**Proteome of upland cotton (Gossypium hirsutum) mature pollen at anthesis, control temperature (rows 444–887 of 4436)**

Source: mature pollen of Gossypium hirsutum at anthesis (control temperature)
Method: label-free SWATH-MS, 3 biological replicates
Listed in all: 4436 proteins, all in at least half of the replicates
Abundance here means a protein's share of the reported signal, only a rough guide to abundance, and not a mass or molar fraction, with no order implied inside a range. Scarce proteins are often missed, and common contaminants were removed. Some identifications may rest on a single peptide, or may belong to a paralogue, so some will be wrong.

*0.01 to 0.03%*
A0A1U8HL77; A0A1U8HT19; A0A1U8I191; A0A1U8IQH7; A0A1U8JDM2; A0A1U8JFD4; A0A1U8JHB6; A0A1U8JJN3; A0A1U8JZT1; A0A1U8K544; A0A1U8K9W3; A0A1U8KBU4; A0A1U8KR25; A0A1U8KRE8; A0A1U8L7U0; A0A1U8L9B7; A0A1U8LJH0; A0A1U8LK58; A0A1U8LPN2; A0A1U8LST4; A0A1U8LTS8; A0A1U8MII5; A0A1U8N0R3.
A0A1U8N168; A0A1U8N204; A0A1U8N6U5; A0A1U8NBG8; A0A1U8NRE0; A0A1U8NVT6; A0A1U8NYH8; A0A1U8PWL4; A4GXB7 (Sucrose transporter 1); ADF7 (Actin depolymerizing factor 7); C6GFP5 (ATP synthase subunit delta', mitochondrial); CCR4 (cinnamoyl-CoA reductase); E7CQZ7 (MFP); H2D5S4 (Aspartate aminotransferase); LIM3 (LIM domain-containing protein WLIM2b-like); LIM4 (LIM domain protein a); LMWHSP6 (17.6 kDa class I heat shock protein 2-like); LOC107885944 (Heat shock cognate 70 kDa protein 2); LOC107886581 (Uncharacterized protein At4g28440); LOC107887098 (ATP synthase subunit gamma, mitochondrial); LOC107887316 (Malignant T-cell-amplified sequence 1 homolog); LOC107887435 (14-3-3 protein 6); LOC107888512 (Aspartate aminotransferase).
LOC107889104 (Phosphotransferase); LOC107889132 (MAR-binding filament-like protein 1-1 isoform X1); LOC107889220 (Thioredoxin-like protein Clot); LOC107890500 (Serine hydroxymethyltransferase); LOC107890591 (Chaperonin CPN60-2, mitochondrial); LOC107891077 (uracil phosphoribosyltransferase); LOC107891383 (Alkaline/neutral invertase); LOC107891513 (Tryptophan--tRNA ligase, cytoplasmic); LOC107891701 (Heat shock 70 kDa protein 15); LOC107891954 (Probable voltage-gated potassium channel subunit beta); LOC107892018 (Protein CASP); LOC107892841 (Actin-depolymerizing factor 7); LOC107893556 (Mitochondrial outer membrane protein porin 4); LOC107894049 (Succinate--CoA ligase [ADP-forming] subunit alpha, mitochondrial); LOC107894075 (SNF1-related protein kinase regulatory subunit gamma-1-like); LOC107894171 (Costars family protein); LOC107894283 (40S ribosomal protein S16-like); LOC107894299 (D-3-phosphoglycerate dehydrogenase); LOC107894723 (Germin-like protein); LOC107894847 (Translationally-controlled tumor protein homolog isoform X1); LOC107894865 (Probable aldo-keto reductase 1); LOC107895143 (40S ribosomal protein S19-3); LOC107895542 (1,3-beta-glucan synthase).
LOC107896087 (Anther-specific protein LAT52); LOC107897219 (Serine-threonine kinase receptor-associated protein); LOC107897506 (Unconventional myosin-XVIIIa isoform X2); LOC107897747 (acetyl-CoA C-acyltransferase); LOC107897761 (Stem-specific protein TSJT1); LOC107897777 (Glutathione S-transferase DHAR2); LOC107898212 (thioredoxin-dependent peroxiredoxin); LOC107898324 (Anther-specific protein LAT52); LOC107898364 (Protein RALF-like 22); LOC107898485 (Enoyl-[acyl-carrier-protein] reductase [NADH], chloroplastic); LOC107898656 (60S ribosomal protein L27a-3); LOC107898789 (GTP cyclohydrolase II); LOC107898859 (Glutamine synthetase); LOC107898983 (Transaldolase); LOC107899003 (ATP synthase subunit beta); LOC107899428 (Fructose-bisphosphate aldolase); LOC107899476 (S-adenosylmethionine synthase); LOC107899569 (Probable ATP synthase 24 kDa subunit, mitochondrial); LOC107900679 (Methyltransferase); LOC107900852 (Protein transport Sec1a isoform X1); LOC107901047 (Ubiquinone biosynthesis protein); LOC107901787 (beta-glucosidase); LOC107901816 (Vesicle-fusing ATPase).
LOC107902028 (NADH dehydrogenase [ubiquinone] 1 beta subcomplex subunit 9); LOC107902047 (Calmodulin-7); LOC107903514 (NAD(P)H dehydrogenase (quinone)); LOC107903690 (Pyruvate dehydrogenase E1 component subunit alpha); LOC107904061 (Mitochondrial outer membrane protein porin of 36 kDa); LOC107904078 (Dolichyl-diphosphooligosaccharide--protein glycosyltransferase subunit 1); LOC107904388 (Beta-glucosidase BoGH3B); LOC107905188 (Xylulose kinase); LOC107905348 (Pyruvate kinase); LOC107905500 (Uncharacterized protein isoform X2); LOC107905745 (Uncharacterized protein At3g52155, chloroplastic isoform X2); LOC107905797 (Phosphotransferase); LOC107906317 (Transmembrane 9 superfamily member); LOC107906541 (Heat shock cognate 70 kDa protein 2); LOC107906839 (Stromal cell-derived factor 2-like protein); LOC107907044 (3-oxoacyl-[acyl-carrier-protein] reductase FabG); LOC107907097 (Thiol protease aleurain); LOC107907252 (26S proteasome regulatory subunit 8 homolog A); LOC107907359 (60S acidic ribosomal protein P3); LOC107908136 (Pectinesterase); LOC107908578 (LL-diaminopimelate aminotransferase, chloroplastic isoform X2); LOC107908728 (60S ribosomal protein L24); LOC107908928 (Guanosine nucleotide diphosphate dissociation inhibitor).
LOC107908945 (14-3-3 protein 6); LOC107908983 (Homoserine kinase); LOC107908998 (Alpha-galactosidase); LOC107909090 (histidine--tRNA ligase); LOC107909095 (26S proteasome non-ATPase regulatory subunit 12 homolog A); LOC107909301 (Clathrin light chain); LOC107909608 (Pyruvate dehydrogenase E1 component subunit alpha); LOC107909673 (protein-serine/threonine phosphatase); LOC107909719 (Alpha-galactosidase); LOC107909816 (Glyceraldehyde-3-phosphate dehydrogenase); LOC107910232 (Probable enoyl-CoA hydratase 1, peroxisomal); LOC107910310 (3-oxo-Delta(4,5)-steroid 5-beta-reductase); LOC107910621 (Biotin carboxylase); LOC107910960 (Ferredoxin-2, mitochondrial); LOC107911032 (GDP-mannose 4,6-dehydratase); LOC107911359 (L-ascorbate oxidase homolog); LOC107911691 (Glucosidase II subunit alpha); LOC107911974 (Actin-depolymerizing factor 10-like); LOC107912205 (GTP-binding protein YPTM2); LOC107912235 (Protoporphyrinogen oxidase); LOC107912624 (protein disulfide-isomerase); LOC107912887 (Conserved oligomeric Golgi complex subunit 2); LOC107912931 (Glutathione S-transferase).
LOC107913356 (Cytochrome c oxidase subunit 6a, mitochondrial); LOC107913595 (Probable pectinesterase/pectinesterase inhibitor 51); LOC107914484 (Alcohol dehydrogenase 1B); LOC107914927 (Acyl-[acyl-carrier-protein] desaturase); LOC107915031 (Fasciclin-like arabinogalactan protein 14); LOC107915172 (dolichyl-diphosphooligosaccharide--protein glycotransferase); LOC107915337 (PR protein class 10); LOC107915751 (Chaperonin 60 subunit beta 2, chloroplastic); LOC107916112 (procollagen-proline 4-dioxygenase); LOC107916374 (Beta-fructofuranosidase, insoluble isoenzyme CWINV1); LOC107916754 (Glycine-rich protein 2); LOC107917815 (NAD(P)H dehydrogenase (quinone)); LOC107918132 (Endoplasmin homolog); LOC107918904 (Non-specific lipid-transfer protein); LOC107919071 (fumarate hydratase); LOC107919774 (Late embryogenesis abundant protein, group 3); LOC107919875 (Tryptophan synthase); LOC107919978 (Fructose-bisphosphate aldolase); LOC107920707 (Acyl carrier protein); LOC107921158 (adenylate kinase); LOC107922010 (Heat shock cognate protein 80); LOC107922149 (Glycine-rich protein 2); LOC107922592 (Probable ATP synthase 24 kDa subunit, mitochondrial).
LOC107922865 (Alpha-soluble NSF attachment protein 2); LOC107923818 (mitogen-activated protein kinase); LOC107923929 (Glucosidase II subunit alpha); LOC107924091 (Glutathione reductase); LOC107924124 (Elongation factor G, chloroplastic); LOC107924144 (Acetyl-CoA acetyltransferase, cytosolic 1); LOC107924257 (Purple acid phosphatase); LOC107924282 (Probable ADP-ribosylation factor GTPase-activating protein AGD8); LOC107924555 (protein disulfide-isomerase); LOC107924729 (Chaperonin CPN60-2, mitochondrial); LOC107925008 (Probable cinnamyl alcohol dehydrogenase 9 isoform X2); LOC107925874 (Eukaryotic translation initiation factor 3 subunit E); LOC107926414 (Pectinesterase); LOC107926550 (Alpha-soluble NSF attachment protein); LOC107927450 (Heat shock 70 kDa protein 6, chloroplastic); LOC107927492 (2-alkenal reductase (NADP(+)-dependent)); LOC107927684 (Glycine-rich cell wall structural protein 1.8-like); LOC107927806 (Endo-1,31,4-beta-D-glucanase); LOC107927994 (Ras-related protein Rab7); LOC107928204 (monodehydroascorbate reductase (NADH)); LOC107928868 (EC protein homolog); LOC107928919 (Vacuolar-sorting receptor 3 isoform X2); LOC107929330 (Vesicle-associated protein 2-1 isoform X3).
LOC107929341 (Heat shock 22 kDa protein, mitochondrial); LOC107929447 (ABC transporter E family member 2); LOC107929497 (Outer envelope pore protein 37, chloroplastic); LOC107929925 (Bifunctional protein FolD 2); LOC107930316 (WEB family protein At1g12150); LOC107930946 (Protein C2-DOMAIN ABA-RELATED 4); LOC107930954 (Probable calcium-binding protein CML27); LOC107931226 (Cell division cycle protein 48 homolog); LOC107931244 (Co-chaperone protein p23); LOC107931337 (AT-hook motif nuclear-localized protein); LOC107931350 (Aspartate aminotransferase); LOC107932055 (Complex III subunit II); LOC107932085 (Protein phosphatase 1 regulatory inhibitor subunit PPP1R7 homolog); LOC107932086 (3-hydroxyisobutyryl-CoA hydrolase); LOC107932416 (40S ribosomal protein S14-2); LOC107932784 (aspartate carbamoyltransferase); LOC107933236 (Probable acyl-CoA dehydrogenase IBR3 isoform X1); LOC107933632 (Polygalacturonase); LOC107933930 (persulfide dioxygenase); LOC107934138 (14-3-3-like protein); LOC107935429 (beta-galactosidase); LOC107936251 (60S ribosomal protein L14-1); LOC107936572 (Gamma carbonic anhydrase 1, mitochondrial).
LOC107936626 (Beta-glucosidase 44); LOC107936898 (Elongation factor Tu); LOC107936912 (Polygalacturonase isoform X1); LOC107937079 (ERBB-3 BINDING PROTEIN 1); LOC107937302 (5-methyltetrahydropteroyltriglutamate--homocysteine S-methyltransferase); LOC107937826 (Phosphoinositide phosphatase SAC7); LOC107937923 (COP9 signalosome complex subunit 5a isoform X1); LOC107938267 (NADH dehydrogenase [ubiquinone] flavoprotein 1, mitochondrial); LOC107938475 (Pyruvate dehydrogenase E1 component subunit beta); LOC107938693 (UTP-monosaccharide-1-phosphate uridylyltransferase); LOC107938864 (LL-diaminopimelate aminotransferase, chloroplastic isoform X1); LOC107939164 (Transmembrane 9 superfamily member); LOC107939882 (Protein transport protein SEC13 homolog B); LOC107940252 (V-type proton ATPase subunit H); LOC107940634 (Endoplasmin homolog); LOC107941000 (Tetraketide alpha-pyrone reductase 1); LOC107941454 (Probable calcium-binding protein CML27); LOC107941539 (Peroxidase); LOC107941848 (60S ribosomal protein L23A-like); LOC107941973 (SNF1-related protein kinase regulatory subunit gamma-1); LOC107941977 (ubiquitinyl hydrolase 1); LOC107942814 (Pyruvate kinase); LOC107942828 (DUF21 domain-containing protein At4g14240).
LOC107942886 (UDP-arabinose 4-epimerase 1); LOC107943053 (ATP synthase subunit delta', mitochondrial); LOC107943055 (Haloacid dehalogenase-like hydrolase domain-containing protein Sgpp isoform X2); LOC107943114 (Pectinesterase inhibitor 10); LOC107943364 (Outer envelope pore protein 16-2, chloroplastic isoform X2); LOC107943527 (ornithine carbamoyltransferase); LOC107943632 (Mitochondrial import inner membrane translocase subunit); LOC107945202 (assimilatory sulfite reductase (ferredoxin)); LOC107945224 (Coatomer subunit delta); LOC107945243 (Epidermal growth factor receptor substrate 15); LOC107945257 (threonine--tRNA ligase); LOC107945533 (ATP synthase subunit O, mitochondrial); LOC107945794 (Aconitate hydratase); LOC107945987 (proline--tRNA ligase); LOC107946174 (ADP/ATP translocase); LOC107946918 (Calcium uniporter protein 6, mitochondrial); LOC107947218 (Starch synthase, chloroplastic/amyloplastic); LOC107947223 (LOW QUALITY PROTEIN: probable mannitol dehydrogenase); LOC107947253 (Spermine synthase); LOC107947482 (Malate dehydrogenase); LOC107948874 (diaminopimelate epimerase); LOC107949021 (Protein ROH1); LOC107949095 (Coatomer subunit alpha).
LOC107949098 (Chaperone protein dnaJ 10 isoform X1); LOC107949142 (40S ribosomal protein S6); LOC107949352 (Pollen allergen Sal k 5.0101); LOC107949718 (Vignain); LOC107950204 (ATP-dependent zinc metalloprotease FTSH 7, chloroplastic); LOC107950318 (Homoserine dehydrogenase); LOC107950715 (2-keto-3-deoxy-L-rhamnonate aldolase); LOC107951589 (Dihydrolipoyl dehydrogenase); LOC107952016 (alcohol dehydrogenase); LOC107952591 (Transmembrane protein); LOC107952658 (UDP-arabinopyranose mutase); LOC107953238 (60S ribosomal protein L7-4); LOC107953478 (phosphoserine phosphatase); LOC107953489 (Protein SPIRAL1-like 3); LOC107953641 (Rho GDP-dissociation inhibitor 1-like); LOC107953693 (Thylakoid lumenal 16.5 kDa protein, chloroplastic); LOC107954515 (Late embryogenesis abundant protein Lea14-A); LOC107954560 (Uncharacterized protein); LOC107954628 (Succinate--CoA ligase [ADP-forming] subunit beta, mitochondrial); LOC107954629 (Succinate--CoA ligase [ADP-forming] subunit beta, mitochondrial); LOC107954997 (Subtilisin-like protease SBT5.3); LOC107955546 (V-type proton ATPase subunit); LOC107955607 (E2 ubiquitin-conjugating enzyme).
LOC107957186 (60S ribosomal protein L38 isoform X2); LOC107957386 (Chorismate synthase); LOC107958236 (sulfate adenylyltransferase); LOC107958770 (threonine synthase); LOC107958841 (DUF985 domain-containing protein); LOC107958924 (glycerophosphodiester phosphodiesterase); LOC107958960 (RNA helicase); LOC107959027 (60S ribosomal protein L12-3); LOC107959036 (protein disulfide-isomerase); LOC107959043 (UBP1-associated protein 2B-like); LOC107959356 (Ribosomal protein); LOC107959926 (glutamine--tRNA ligase); LOC107960051 (anthranilate synthase); LOC107960480 (Glycine-rich cell wall structural protein); LOC107960482 (Glycine, alanine and asparagine-rich protein-like); LOC107961431 (Ras-related protein RABC1); LOC107961874 (Pectate lyase); LOC107962001 (Aminomethyltransferase); LOC107962236 (Glyceraldehyde-3-phosphate dehydrogenase); LOC107962757 (Uncharacterized protein LOC107901134); LOC107962779 (60S ribosomal protein L12-3); LOC107962858 (Translation machinery-associated protein 22); LOC107963722 (NADH-ubiquinone oxidoreductase 20.9 kDa subunit).
LOC107963854 (Gamma-interferon-responsive lysosomal thiol protein); LOC121202824 (Annexin); nad7 (NADH dehydrogenase [ubiquinone] iron-sulfur protein 2); pod10 (Peroxidase); psmB1 (Proteasome subunit beta); rbcL (Ribulose bisphosphate carboxylase large chain); TUA12 (Tubulin alpha chain).

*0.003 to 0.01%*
A0A1U8INB3; A0A1U8JEW0; A0A1U8JNZ1; A0A1U8JPE6; A0A1U8JT87; A0A1U8JTB0; A0A1U8KBV9; A0A1U8KD36; A0A1U8LB79; A0A1U8M168; A0A1U8M8G5; A0A1U8M970; A0A1U8PU47; A0A1U8PWG2.
A0A1U8PXC9; D2D330 (Lactoylglutathione lyase); FPS2 (Farnesyl pyrophosphate synthase 1); GOX ((S)-2-hydroxy-acid oxidase); LOC107886513 (Glyceraldehyde-3-phosphate dehydrogenase); LOC107887782 (Non-specific lipid-transfer protein 2); LOC107888550 (Alpha-1,4 glucan phosphorylase); LOC107888756 (Guanosine deaminase); LOC107888821 (40S ribosomal protein S6); LOC107888887 (Ureidoglycolate hydrolase); LOC107889153 (60S ribosomal protein L7-4); LOC107889272 (60S ribosomal protein L7-4-like); LOC107889330 (Small ribosomal subunit protein uS5); LOC107890156 (Adenylyl-sulfate kinase).
LOC107891462 (Protein groES); LOC107893231 (Calreticulin); LOC107893932 (Mitochondrial proton/calcium exchanger protein); LOC107895146 (Uncharacterized protein isoform X1); LOC107896412 (Eukaryotic translation initiation factor 3 subunit L); LOC107896479 (Glutamate--cysteine ligase, chloroplastic); LOC107896563 (Probable serine protease EDA2); LOC107896860 (U2 small nuclear ribonucleoprotein A); LOC107897752 (Glutathione reductase); LOC107898537 (Isocitrate dehydrogenase [NAD] regulatory subunit 1, mitochondrial); LOC107899178 (Bifunctional TH2 protein, mitochondrial); LOC107900511 (Aspartate aminotransferase); LOC107900528 (Clathrin heavy chain); LOC107900646 (Ketol-acid reductoisomerase, chloroplastic).
LOC107901281 (NADH-cytochrome b5 reductase); LOC107901506 (ATP-dependent 6-phosphofructokinase); LOC107901597 (Leucine aminopeptidase 1); LOC107902893 (phosphoglycerate mutase (2,3-diphosphoglycerate-independent)); LOC107903807 (Fructose-bisphosphate aldolase); LOC107903852 (5-methyltetrahydropteroyltriglutamate--homocysteine S-methyltransferase); LOC107904643 (Oleosin G); LOC107904786 (Cytochrome c); LOC107905057 (14-3-3-like protein B); LOC107905263 (glutathione transferase); LOC107905564 (Alpha-amylase); LOC107906763 (Uncharacterized protein); LOC107908087 (Mitochondrial outer membrane protein porin of 36 kDa); LOC107908343 (V-type proton ATPase subunit G).
LOC107909556 (Vacuolar-sorting protein BRO1); LOC107909900 (Protein C2-DOMAIN ABA-RELATED 9 isoform X1); LOC107910136 (UDP-glucose 6-dehydrogenase); LOC107910685 (1,4-alpha-glucan branching enzyme); LOC107911832 (Probable mitochondrial-processing peptidase subunit beta, mitochondrial isoform X1); LOC107912082 (SNF1-related protein kinase regulatory subunit gamma-1-like); LOC107913835 (alanine transaminase); LOC107914045 (Dihydrolipoamide acetyltransferase component of pyruvate dehydrogenase complex); LOC107914251 (Monothiol glutaredoxin-S15, mitochondrial); LOC107914344 (60S ribosomal protein L26-1); LOC107914878 (NADH dehydrogenase [ubiquinone] 1 alpha subcomplex subunit 13); LOC107915349 (glucan endo-1,3-beta-D-glucosidase); LOC107916590 (LOW QUALITY PROTEIN: 60S ribosomal protein L27a-3); LOC107917888 (Aldehyde dehydrogenase).
LOC107917919 (protein disulfide-isomerase); LOC107917920 (Polyadenylate-binding protein); LOC107918028 (Glucose-6-phosphate isomerase); LOC107919627 (Binding partner of ACD11 1); LOC107919818 (Monosaccharide-sensing protein 2-like); LOC107919942 (Proteasome subunit beta); LOC107920015 (Mitochondrial outer membrane protein porin of 36 kDa); LOC107920292 (Ankyrin repeat domain-containing protein 2B-like); LOC107920932 (glucan endo-1,3-beta-D-glucosidase); LOC107922065 (Uncharacterized protein); LOC107922073 (ATP-dependent zinc metalloprotease FTSH, chloroplastic); LOC107922329 (Peptidyl-prolyl cis-trans isomerase); LOC107924006 (Heat shock 70 kDa protein 17); LOC107924312 (Nuclear transport factor 2 isoform X2).
LOC107924713 (Chaperonin CPN60-2, mitochondrial isoform X2); LOC107925627 (EF-hand domain-containing protein); LOC107925642 (1,4-alpha-glucan branching enzyme); LOC107925917 (Probable eukaryotic translation initiation factor 5-1); LOC107926245 (valine--tRNA ligase); LOC107927085 (Sorting nexin 2A); LOC107927428 (2-alkenal reductase (NADP(+)-dependent)); LOC107927982 (L-ascorbate peroxidase); LOC107928208 (Ubiquitin-conjugating enzyme E2 variant 1D); LOC107928605 (Eukaryotic translation initiation factor 3 subunit B); LOC107930277 (Protein BOBBER 1); LOC107930369 (Ketol-acid reductoisomerase); LOC107930937 (Acyl-CoA-binding domain-containing protein 4); LOC107933246 (Eukaryotic translation initiation factor 3 subunit J).
LOC107934995 (Thioredoxin M3, chloroplastic isoform X2); LOC107935273 (Lysosomal Pro-X carboxypeptidase); LOC107937933 (Transcription initiation factor TFIID subunit 10); LOC107938749 (O-fucosyltransferase family protein); LOC107939266 (Peroxidase); LOC107940253 (TOM1-like protein 1); LOC107940742 (Beta-xylosidase/alpha-L-arabinofuranosidase 2); LOC107941387 (Phosphoribulokinase); LOC107941621 (Pollen allergen Che a 1-like); LOC107942173 (Ubiquitin-fold modifier-conjugating enzyme 1); LOC107942952 (Protein OS-9 homolog); LOC107943554 (Endo-1,31,4-beta-D-glucanase); LOC107945041 (Translocase of chloroplast 120, chloroplastic); LOC107946037 (protein disulfide-isomerase).
LOC107946222 (Uncharacterized protein At4g28440); LOC107946716 (Haloacid dehalogenase-like hydrolase domain-containing protein Sgpp isoform X1); LOC107946977 (Probable ATP synthase 24 kDa subunit, mitochondrial); LOC107947067 (non-specific serine/threonine protein kinase); LOC107947290 (phosphoglucomutase (alpha-D-glucose-1,6-bisphosphate-dependent)); LOC107948223 (Pyrophosphate--fructose 6-phosphate 1-phosphotransferase subunit alpha); LOC107948862 (Mitochondrial uncoupling protein 1); LOC107949056 (phosphoribosylaminoimidazole carboxylase); LOC107949806 (Small ribosomal subunit protein uS5); LOC107950394 (inositol-3-phosphate synthase); LOC107950606 (Transmembrane protein); LOC107951699 (GLABRA2 expression modulator); LOC107951942 (Coatomer subunit delta); LOC107953209 (Protein disulfide-isomerase 5-1).
LOC107957237 (Selenoprotein F); LOC107957976 (UDP-glucuronate decarboxylase); LOC107958060 (pyridoxal 5'-phosphate synthase (glutamine hydrolyzing)); LOC107958718 (arginine--tRNA ligase); LOC107960303 (Acetyltransferase component of pyruvate dehydrogenase complex); LOC107961664 (Leucine aminopeptidase 1); LOC107961684 (Chaperone protein ClpB4, mitochondrial isoform X1); LOC107961815 (Ras-related protein RABF2b); LOC107962007 (Aspartic proteinase); LOC107962783 (4-hydroxy-3-methylbut-2-en-1-yl diphosphate synthase (Ferredoxin), chloroplastic isoform X2); MPK6 (Mitogen-activated protein kinase); TUA8 (Tubulin alpha chain).